Title: HON5, At1g48620 in Arabidopsis thaliana [Q4V3D1]

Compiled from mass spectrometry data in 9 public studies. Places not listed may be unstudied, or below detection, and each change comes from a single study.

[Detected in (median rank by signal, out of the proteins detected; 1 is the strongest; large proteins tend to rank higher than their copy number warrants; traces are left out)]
  seed — no. 2900 of 7800 (1 study)
  seedling — no. 2600 of 5800 (3 studies, 2300 to 3700)
  shoot — no. 2500 of 3700 (1 study)

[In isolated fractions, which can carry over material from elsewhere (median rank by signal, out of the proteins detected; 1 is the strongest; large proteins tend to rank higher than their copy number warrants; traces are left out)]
  leaf nuclei, nuclear extract — no. 34 of 1600 (1 study)
  inflorescence, nuclei-enriched extract — no. 92 of 3200 (1 study)
  seed, polysomes — no. 1100 of 5300 (1 study)
  seed, monosomes — no. 1900 of 6300 (1 study)

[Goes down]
  seeds of Arabidopsis thaliana accession Cvi-0 | imbibed (48 h) vs after-ripened seeds, monosomal fraction | 4.6x (n=3)
  whole Arabidopsis thaliana plants | var1-1 mutant vs wild type, under cold stress at 12 °C | 2.5x (n=3)

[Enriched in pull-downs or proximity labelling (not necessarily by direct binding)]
  biotin-labelled streptavidin pull-downs from transgenic Arabidopsis thaliana seedlings expressing nuclear TurboID-YFP | histone H2B-TurboID pull-down vs nuclear TurboID-YFP control | 9.1x (n=3)